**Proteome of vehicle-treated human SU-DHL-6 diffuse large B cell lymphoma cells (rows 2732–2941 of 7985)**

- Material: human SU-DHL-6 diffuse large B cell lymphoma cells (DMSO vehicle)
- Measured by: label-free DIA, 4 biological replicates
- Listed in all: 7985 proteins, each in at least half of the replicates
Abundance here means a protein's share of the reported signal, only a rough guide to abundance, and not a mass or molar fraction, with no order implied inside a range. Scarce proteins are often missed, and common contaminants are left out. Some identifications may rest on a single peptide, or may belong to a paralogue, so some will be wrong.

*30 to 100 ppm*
AAAS (Aladin); AAR2 (Protein AAR2 homolog); AASS (Alpha-aminoadipic semialdehyde synthase, mitochondrial); ABHD16A (Phosphatidylserine lipase ABHD16A); ACY1 (Aminoacylase-1); AGFG1 (Arf-GAP domain and FG repeat-containing protein 1); AKAP17A (A-kinase anchor protein 17A); AMPD2 (AMP deaminase 2); ANAPC1 (Anaphase-promoting complex subunit 1).
APOBEC3C (DNA dC->dU-editing enzyme APOBEC-3C); APOL2 (Apolipoprotein L2); ARFGEF1 (Brefeldin A-inhibited guanine nucleotide-exchange protein 1); ARL14EP (ARL14 effector protein); ARL2BP (ADP-ribosylation factor-like protein 2-binding protein); ATAD1 (Outer mitochondrial transmembrane helix translocase); ATP6V1D (V-type proton ATPase subunit D); BAZ1A (Bromodomain adjacent to zinc finger domain protein 1A); BCL7C (B-cell CLL/lymphoma 7 protein family member C).
BORCS6 (BLOC-1-related complex subunit 6); BRCC3 (Lys-63-specific deubiquitinase BRCC36); C1orf52 (UPF0690 protein C1orf52); CAPG (Macrophage-capping protein); CCDC12 (Coiled-coil domain-containing protein 12); CCNK (Cyclin-K); CD19 (B-lymphocyte antigen CD19); CD2BP2 (CD2 antigen cytoplasmic tail-binding protein 2); CD58 (Lymphocyte function-associated antigen 3).
CHD2 (Chromodomain-helicase-DNA-binding protein 2); CHMP6 (Charged multivesicular body protein 6); CIAO2A (Cytosolic iron-sulfur assembly component 2A); CKAP2 (Cytoskeleton-associated protein 2); CLASP2 (CLIP-associating protein 2); CLCN7 (H(+)/Cl(-) exchange transporter 7); CLP1 (Polyribonucleotide 5'-hydroxyl-kinase Clp1); CMSS1 (Protein CMSS1); COMMD1 (COMM domain-containing protein 1).
COMMD2 (COMM domain-containing protein 2); COX6B1 (Cytochrome c oxidase subunit 6B1); CPT1A (Carnitine O-palmitoyltransferase 1, liver isoform); CRNKL1 (Crooked neck-like protein 1); CUL3 (Cullin-3); CUL5 (Cullin-5); CUTC (Copper homeostasis protein cutC homolog); DARS2 (Aspartate--tRNA ligase, mitochondrial); DCTD (Deoxycytidylate deaminase).
DDX10 (Probable ATP-dependent RNA helicase DDX10); DDX49 (Probable ATP-dependent RNA helicase DDX49); DNTTIP2 (Deoxynucleotidyltransferase terminal-interacting protein 2); ECPAS (Proteasome adapter and scaffold protein ECM29); ELL (RNA polymerase II elongation factor ELL); ELOVL1 (Very long chain fatty acid elongase 1); ERGIC3 (Endoplasmic reticulum-Golgi intermediate compartment protein 3); ESS2 (Splicing factor ESS-2 homolog); EXOC2 (Exocyst complex component 2).
EXOSC8 (Exosome complex component RRP43); EZH2 (Histone-lysine N-methyltransferase EZH2); FAM98A (Protein FAM98A); FERMT2 (Fermitin family homolog 2); FXN (Frataxin, mitochondrial); GADD45GIP1 (Large ribosomal subunit protein mL64); GBA1 (Lysosomal acid glucosylceramidase); GLMN (Glomulin); GMPPA (Mannose-1-phosphate guanylyltransferase regulatory subunit alpha).
GNB2 (Guanine nucleotide-binding protein G(I)/G(S)/G(T) subunit beta-2); GNL2 (Nucleolar GTP-binding protein 2); GOLGA2 (Golgin subfamily A member 2); GOLGA7 (Golgin subfamily A member 7); GOPC (Golgi-associated PDZ and coiled-coil motif-containing protein); GPALPP1 (GPALPP motifs-containing protein 1); GPHN (Gephyrin); GSN (Gelsolin); GTF2A2 (Transcription initiation factor IIA subunit 2).
GTPBP3 (5-taurinomethyluridine-[tRNA] synthase subunit GTPB3, mitochondrial); HEATR3 (HEAT repeat-containing protein 3); HGS (Hepatocyte growth factor-regulated tyrosine kinase substrate); HSP90AA4P (Putative heat shock protein HSP 90-alpha A4); INTS3 (Integrator complex subunit 3); ISY1 (Pre-mRNA-splicing factor ISY1 homolog); KCTD5 (BTB/POZ domain-containing protein KCTD5); KLC2 (Kinesin light chain 2); KRI1 (Protein KRI1 homolog).
LARP4 (La-related protein 4); MAGED1 (Melanoma-associated antigen D1); MARK2 (Serine/threonine-protein kinase MARK2); MED12 (Mediator of RNA polymerase II transcription subunit 12); MED18 (Mediator of RNA polymerase II transcription subunit 18); MFF (Mitochondrial fission factor); MOB3A (MOB kinase activator 3A); MOGS (Mannosyl-oligosaccharide glucosidase); MORF4L2 (Mortality factor 4-like protein 2).
MPC2 (Mitochondrial pyruvate carrier 2); MRPL17 (Large ribosomal subunit protein bL17m); MRPL19 (Large ribosomal subunit protein bL19m); MRPL2 (Large ribosomal subunit protein uL2m); MRPL21 (Large ribosomal subunit protein bL21m); MRPS12 (Small ribosomal subunit protein uS12m); MRPS23 (Small ribosomal subunit protein mS23); NADK2 (NAD kinase 2, mitochondrial); NADSYN1 (Glutamine-dependent NAD(+) synthetase).
NDUFA6 (NADH dehydrogenase [ubiquinone] 1 alpha subcomplex subunit 6); NDUFS5 (NADH dehydrogenase [ubiquinone] iron-sulfur protein 5); NGDN (Neuroguidin); NMI (N-myc-interactor); NOM1 (Nucleolar MIF4G domain-containing protein 1); NUDCD3 (NudC domain-containing protein 3); NUDT3 (Diphosphoinositol polyphosphate phosphohydrolase 1); PC (Pyruvate carboxylase, mitochondrial); PCK2 (Phosphoenolpyruvate carboxykinase [GTP], mitochondrial).
PCYOX1 (Prenylcysteine oxidase 1); PDXDC1 (Pyridoxal-dependent decarboxylase domain-containing protein 1); PEX14 (Peroxisomal membrane protein PEX14); PFN3 (Profilin-3); PGP (Glycerol-3-phosphate phosphatase); PIGT (GPI-anchor transamidase component PIGT); POLR1D (DNA-directed RNA polymerases I and III subunit RPAC2); POP1 (Ribonucleases P/MRP protein subunit POP1); PPID (Peptidyl-prolyl cis-trans isomerase D).
PPP2R5C (Serine/threonine-protein phosphatase 2A 56 kDa regulatory subunit gamma isoform); PREPL (Prolyl endopeptidase-like); PRIM1 (DNA primase small subunit); PRIM2 (DNA primase large subunit); PTGES2 (Prostaglandin E synthase 2); RAB22A (Ras-related protein Rab-22A); RABGGTB (Geranylgeranyl transferase type-2 subunit beta); RACGAP1 (Rac GTPase-activating protein 1); RASSF2 (Ras association domain-containing protein 2).
RBM41 (RNA-binding protein 41); RCL1 (RNA 3'-terminal phosphate cyclase-like protein); REPIN1 (DNA-binding protein REPIN1); RIF1 (Telomere-associated protein RIF1); RNF114 (E3 ubiquitin-protein ligase RNF114); RNF123 (E3 ubiquitin-protein ligase RNF123); RPRD2 (Regulation of nuclear pre-mRNA domain-containing protein 2); RSBN1 (Lysine-specific demethylase 9); RUNX1 (Runt-related transcription factor 1).
SAP30BP (SAP30-binding protein); SCAF8 (SR-related and CTD-associated factor 8); SCCPDH (Saccharopine dehydrogenase-like oxidoreductase); SCML2 (Sex comb on midleg-like protein 2); SCPEP1 (Retinoid-inducible serine carboxypeptidase); SEC16A (Protein transport protein Sec16A); SETD3 (Actin-histidine N-methyltransferase); SH3BP1 (SH3 domain-binding protein 1); SH3GL1 (Endophilin-A2).
SHMT1 (Serine hydroxymethyltransferase, cytosolic); SHOC2 (Leucine-rich repeat protein SHOC-2); SIT1 (Signaling threshold-regulating transmembrane adapter 1); SLC25A40 (Mitochondrial glutathione transporter SLC25A40); SLC2A1 (Solute carrier family 2, facilitated glucose transporter member 1); SLC35A1 (CMP-sialic acid transporter); SMC6 (Structural maintenance of chromosomes protein 6); SMPD4 (Sphingomyelin phosphodiesterase 4); SPC24 (Kinetochore protein Spc24).
SPRYD4 (SPRY domain-containing protein 4); STAM (Signal transducing adapter molecule 1); SZRD1 (SUZ RNA-binding domain-containing); TBK1 (Serine/threonine-protein kinase TBK1); TDP2 (Tyrosyl-DNA phosphodiesterase 2); THOC5 (THO complex subunit 5); TIFA (TRAF-interacting protein with FHA domain-containing protein A); TIPIN (TIMELESS-interacting protein); TLE3 (Transducin-like enhancer protein 3).
TMEM268 (Transmembrane protein 268); TMF1 (TATA element modulatory factor); TTC5 (Tetratricopeptide repeat protein 5); TUBGCP3 (Gamma-tubulin complex component 3); TXLNG (Gamma-taxilin); UBE2E2 (Ubiquitin-conjugating enzyme E2 E2); UQCRH (Cytochrome b-c1 complex subunit 6, mitochondrial); UTP15 (U3 small nucleolar RNA-associated protein 15 homolog); VEZT (Vezatin).
VPS13A (Intermembrane lipid transfer protein VPS13A); WDR37 (WD repeat-containing protein 37); WTAP (Pre-mRNA-splicing regulator WTAP); YARS2 (Tyrosine--tRNA ligase, mitochondrial); ZC3H4 (Zinc finger CCCH domain-containing protein 4); ZFP91 (E3 ubiquitin-protein ligase ZFP91); ZNF131 (Zinc finger protein 131); ZNF24 (Zinc finger protein 24); ZNF384 (Zinc finger protein 384).
ZNF608 (Zinc finger protein 608); ZNF638 (Zinc finger protein 638); ZNF8 (Zinc finger protein 8).

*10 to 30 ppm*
AGPAT5 (1-acyl-sn-glycerol-3-phosphate acyltransferase epsilon); BCL7A (B-cell CLL/lymphoma 7 protein family member A); BID (BH3-interacting domain death agonist); CDCA2 (Cell division cycle-associated protein 2); DUS3L (tRNA-dihydrouridine(47) synthase [NAD(P)(+)]-like); EIF4E2 (Eukaryotic translation initiation factor 4E type 2); ELP1 (Elongator complex protein 1); ELP4 (Elongator complex protein 4); EXOC8 (Exocyst complex component 8); EXOSC5 (Exosome complex component RRP46); FLAD1 (FAD synthase); GABPA (GA-binding protein alpha chain); HEXIM1 (Protein HEXIM1); LSM7 (U6 snRNA-associated Sm-like protein LSm7).
MADD (MAP kinase-activating death domain protein); METTL5 (rRNA N(6)-adenosine-methyltransferase METTL5); MRPL3 (Large ribosomal subunit protein uL3m); MSL2 (E3 ubiquitin-protein ligase MSL2); MT-ATP6 (ATP synthase F(0) complex subunit a); MZT2B (Mitotic-spindle organizing protein 2B); NAA25 (N-alpha-acetyltransferase 25, NatB auxiliary subunit); PAPOLA (Poly(A) polymerase alpha); PKN1 (Serine/threonine-protein kinase N1); THEM6 (Protein THEM6); TMEM9 (Proton-transporting V-type ATPase complex assembly regulator TMEM9); UBE2G1 (Ubiquitin-conjugating enzyme E2 G1); VPS36 (Vacuolar protein-sorting-associated protein 36).